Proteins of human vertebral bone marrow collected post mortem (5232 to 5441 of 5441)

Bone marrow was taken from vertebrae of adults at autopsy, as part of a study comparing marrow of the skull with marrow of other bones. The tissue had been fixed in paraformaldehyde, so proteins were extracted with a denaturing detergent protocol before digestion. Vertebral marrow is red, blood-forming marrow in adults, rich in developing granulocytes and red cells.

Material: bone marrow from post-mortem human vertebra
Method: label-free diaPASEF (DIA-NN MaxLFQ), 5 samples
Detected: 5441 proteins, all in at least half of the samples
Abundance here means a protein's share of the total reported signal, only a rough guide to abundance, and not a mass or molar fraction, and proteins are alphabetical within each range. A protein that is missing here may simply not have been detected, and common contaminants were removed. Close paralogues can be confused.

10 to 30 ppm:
ABCG2 Broad substrate specificity ATP-binding cassette transporter ABCG2
ADCY6 Adenylate cyclase type 6
APOBEC2 C->U-editing enzyme APOBEC-2
ATL1 Atlastin-1
BAG2 BAG family molecular chaperone regulator 2
CALD1 Caldesmon
CCP110 Centriolar coiled-coil protein of 110 kDa
CDC45 Cell division control protein 45 homolog
CHSY1 Chondroitin sulfate synthase 1
CLCN6 H(+)/Cl(-) exchange transporter 6
DCP1A mRNA-decapping enzyme 1A
DMAC2L ATP synthase subunit s, mitochondrial
DNASE1L3 Deoxyribonuclease gamma
ENPP2 Autotaxin
ERCC5 DNA excision repair protein ERCC-5
FIG4 Polyphosphoinositide phosphatase
GTF2H1 General transcription factor IIH subunit 1
IFT25 Intraflagellar transport protein 25 homolog
INTS2 Integrator complex subunit 2
KRT20 Keratin, type I cytoskeletal 20
LONP2 Lon protease homolog 2, peroxisomal
LRR1 Leucine-rich repeat protein 1
LRRC14 Leucine-rich repeat-containing protein 14
MED6 Mediator of RNA polymerase II transcription subunit 6
MLF2 Myeloid leukemia factor 2
MTF2 Metal-response element-binding transcription factor 2
NAGPA N-acetylglucosamine-1-phosphodiester alpha-N-acetylglucosaminidase
NHERF1 Na(+)/H(+) exchange regulatory cofactor NHE-RF1
NISCH Nischarin
NLE1 Notchless protein homolog 1
NUDT4B/NUDT4 Diphosphoinositol polyphosphate phosphohydrolase NUDT4B
PHYKPL 5-phosphohydroxy-L-lysine phospho-lyase
PLA2G15 Lysosomal phospholipase A and acyltransferase
PLS1 Plastin-1
POLR2H DNA-directed RNA polymerases I, II, and III subunit RPABC3
PRPF38A Pre-mRNA-splicing factor 38A
PTGR1 Prostaglandin reductase 1
RAB30 Ras-related protein Rab-30
RBM34 RNA-binding protein 34
RPS6KB2 Ribosomal protein S6 kinase beta-2
RRAS2 Ras-related protein R-Ras2
SCYL3 Protein-associating with the carboxyl-terminal domain of ezrin
TANK TRAF family member-associated NF-kappa-B activator
TBC1D25 TBC1 domain family member 25
TRMU Mitochondrial tRNA-specific 2-thiouridylase 1
TTC7B Tetratricopeptide repeat protein 7B
WDR62 WD repeat-containing protein 62
XPO6 Exportin-6
ZWILCH Protein zwilch homolog

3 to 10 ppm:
AAR2 Protein AAR2 homolog
ADGRE3 Adhesion G protein-coupled receptor E3
AKAP7 A-kinase anchor protein 7 isoform gamma
ALG12 Dol-P-Man:Man(7)GlcNAc(2)-PP-Dol alpha-1,6-mannosyltransferase
ANKRD13D Ankyrin repeat domain-containing protein 13D
AP4B1 AP-4 complex subunit beta-1
AP4E1 AP-4 complex subunit epsilon-1
ARL4A ADP-ribosylation factor-like protein 4A
ARPIN Arpin
ATP12A Potassium-transporting ATPase alpha chain 2
BABAM2 BRISC and BRCA1-A complex member 2
BASP1 Brain acid soluble protein 1
BSPRY B box and SPRY domain-containing protein
C1QA Complement C1q subcomponent subunit A
C2orf69 Mitochondrial protein C2orf69
C8orf82 UPF0598 protein C8orf82
CCDC40 Coiled-coil domain-containing protein 40
CCDC97 Coiled-coil domain-containing protein 97
CCNYL1 Cyclin-Y-like protein 1
CD72 B-cell differentiation antigen CD72
CENPE Centromere-associated protein E
CENPM Centromere protein M
CEP170 Centrosomal protein of 170 kDa
CETN2 Centrin-2
CHMP2B Charged multivesicular body protein 2b
CNBP CCHC-type zinc finger nucleic acid binding protein
COIL Coilin
COQ8B Atypical kinase COQ8B, mitochondrial
CUL7 Cullin-7
CWC27 Spliceosome-associated protein CWC27 homolog
CXCR2 C-X-C chemokine receptor type 2
DCAF13 DDB1- and CUL4-associated factor 13
DGCR8 Microprocessor complex subunit DGCR8
DGKQ Diacylglycerol kinase theta
DIPK2A Divergent protein kinase domain 2A
DOCK6 Dedicator of cytokinesis protein 6
DOCK9 Dedicator of cytokinesis protein 9
DOLPP1 Dolichyldiphosphatase 1
DPY19L1 Protein C-mannosyl-transferase DPY19L1
ECT2 Protein ECT2
EHMT1 Histone-lysine N-methyltransferase EHMT1
ELN Elastin
ELOVL1 Very long chain fatty acid elongase 1
ERAL1 GTPase Era, mitochondrial
ERCC3 General transcription and DNA repair factor IIH helicase/translocase subunit XPB
EXOC6B Exocyst complex component 6B
EXOSC9 Exosome complex component RRP45
FAM3A Protein FAM3A
FAR2 Fatty acyl-CoA reductase 2
FHIP1B FHF complex subunit HOOK-interacting protein 1B
FIP1L1 Pre-mRNA 3'-end-processing factor FIP1
FNDC3B Fibronectin type III domain-containing protein 3B
FXR2 RNA-binding protein FXR2
FYCO1 FYVE and coiled-coil domain-containing protein 1
GABPB1 GA-binding protein subunit beta-1
GNPNAT1 Glucosamine 6-phosphate N-acetyltransferase
GSDME Gasdermin-E
GUCD1 Protein GUCD1
HACL1 2-hydroxyacyl-CoA lyase 1
HEATR5A HEAT repeat-containing protein 5A
HID1 Protein HID1
HUS1 Checkpoint protein HUS1
HYPK Huntingtin-interacting protein K
IFIH1 Interferon-induced helicase C domain-containing protein 1
IGHV2-5 Immunoglobulin heavy variable 2-5
IGHV3OR15-7 Immunoglobulin heavy variable 3/OR15-7 (pseudogene)
IGLV3-9/IGLV3-21 Immunoglobulin lambda variable 3-9
INTS4 Integrator complex subunit 4
IRS2 Insulin receptor substrate 2
ISLR Immunoglobulin superfamily containing leucine-rich repeat protein
ITM2B Integral membrane protein 2B
IVNS1ABP Influenza virus NS1A-binding protein
KDELR2 ER lumen protein-retaining receptor 2
KGD4 Alpha-ketoglutarate dehydrogenase component 4
KHNYN Protein KHNYN
KMT5A N-lysine methyltransferase KMT5A
LARP4 La-related protein 4
LIG4 DNA ligase 4
LLGL1 Lethal(2) giant larvae protein homolog 1
LSM14B Protein LSM14 homolog B
LTB4R Leukotriene B4 receptor 1
LY6G6F Lymphocyte antigen 6 complex locus protein G6f
MAP3K20 Mitogen-activated protein kinase kinase kinase 20
MBD3 Methyl-CpG-binding domain protein 3
MGP Matrix Gla protein
MICU2 Calcium uptake protein 2, mitochondrial
MLST8 Target of rapamycin complex subunit LST8
MROH2B Maestro heat-like repeat-containing protein family member 2B
MRPL20 Large ribosomal subunit protein bL20m
MRPL30 Large ribosomal subunit protein uL30m
MSI2 RNA-binding protein Musashi homolog 2
MTHFR Methylenetetrahydrofolate reductase (NADPH)
NELFE Negative elongation factor E
NGDN Neuroguidin
NIPSNAP3B Protein NipSnap homolog 3B
NME7 Nucleoside diphosphate kinase homolog 7
NOL8 Nucleolar protein 8
NPEPL1 Probable aminopeptidase NPEPL1
NR1H2/NR1H3 Oxysterols receptor LXR-beta
NUBP1 Cytosolic Fe-S cluster assembly factor NUBP1
NUDT12 NAD-capped RNA hydrolase NUDT12
ORC3 Origin recognition complex subunit 3
OSTC Oligosaccharyltransferase complex subunit OSTC
PARG Poly(ADP-ribose) glycohydrolase
PCYT2 Ethanolamine-phosphate cytidylyltransferase
PFKFB1 6-phosphofructo-2-kinase/fructose-2,6-bisphosphatase 1
PFN2 Profilin-2
PI4K2B Phosphatidylinositol 4-kinase type 2-beta
PKP2 Plakophilin-2
POFUT2 GDP-fucose protein O-fucosyltransferase 2
PRNP Major prion protein
PXDN Peroxidasin homolog
PXMP4 Peroxisomal membrane protein 4
RAP1GAP2 Rap1 GTPase-activating protein 2
RCN3 Reticulocalbin-3
RDH13 Retinol dehydrogenase 13
RNASE1 Ribonuclease pancreatic
RNF14 E3 ubiquitin-protein ligase RNF14
RNPC3 RNA-binding region-containing protein 3
RPS27L Ribosomal protein eS27-like
RREB1 Ras-responsive element-binding protein 1
RUFY2 RUN and FYVE domain-containing protein 2
RUNX1 Runt-related transcription factor 1
S100A16 Protein S100-A16
SEC14L4 SEC14-like protein 4
SEC61G Protein transport protein Sec61 subunit gamma
SEPSECS O-phosphoseryl-tRNA(Sec) selenium transferase
SLC25A17 Peroxisomal membrane protein PMP34
SLC25A21 Mitochondrial 2-oxodicarboxylate carrier
SMC6 Structural maintenance of chromosomes protein 6
SPATA20 Spermatogenesis-associated protein 20
SPNS1 Protein spinster homolog 1
SYNGR1 Synaptogyrin-1
THAP4 Peroxynitrite isomerase THAP4
TIMM50 Mitochondrial import inner membrane translocase subunit TIM50
TIMM9 Mitochondrial import inner membrane translocase subunit Tim9
TMBIM1 Protein lifeguard 3
TMEM102 Transmembrane protein 102
TMEM256 Transmembrane protein 256
TMEM259 Membralin
TMEM38B Trimeric intracellular cation channel type B
TMPPE Transmembrane protein with metallophosphoesterase domain
TRAPPC2/TRAPPC2B Trafficking protein particle complex subunit 2
TTC38 Tetratricopeptide repeat protein 38
TTI2 TELO2-interacting protein 2
TXNIP Thioredoxin-interacting protein
UPRT Uracil phosphoribosyltransferase homolog
UST Uronyl 2-sulfotransferase
UTP25 U3 small nucleolar RNA-associated protein 25 homolog
VWA1 von Willebrand factor A domain-containing protein 1
WDR59 GATOR2 complex protein WDR59
WRAP73 WD repeat-containing protein WRAP73
ZBED1 E3 SUMO-protein ligase ZBED1
ZC3H4 Zinc finger CCCH domain-containing protein 4
ZER1 Protein zer-1 homolog
ZFX Zinc finger X-chromosomal protein
ZNF598 E3 ubiquitin-protein ligase ZNF598

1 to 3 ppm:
IGKV2D-29/IGKV2-29 Immunoglobulin kappa variable 2D-29
ISCA1 Iron-sulfur cluster assembly 1 homolog, mitochondrial
NPRL3 GATOR1 complex protein NPRL3
SLC7A5 Large neutral amino acids transporter small subunit 1